**Sytl1 – Synaptotagmin-like protein 1, Rattus norvegicus**

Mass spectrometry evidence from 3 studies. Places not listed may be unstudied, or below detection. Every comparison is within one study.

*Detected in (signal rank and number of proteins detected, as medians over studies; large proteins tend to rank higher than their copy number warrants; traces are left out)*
- submandibular gland | no. 2000 of 4700 (1 study)
- prostate | no. 2200 of 3900 (1 study)

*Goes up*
- membrane-enriched fraction of rat L6 myoblast cell line differentiated into myotubes; 1 day of differentiation vs undifferentiated myoblasts: 1.4x (n=3)
- membrane-enriched fraction of rat L6 myoblast cell line differentiated into myotubes; 3 days of differentiation vs undifferentiated myoblasts: 1.5x (n=3)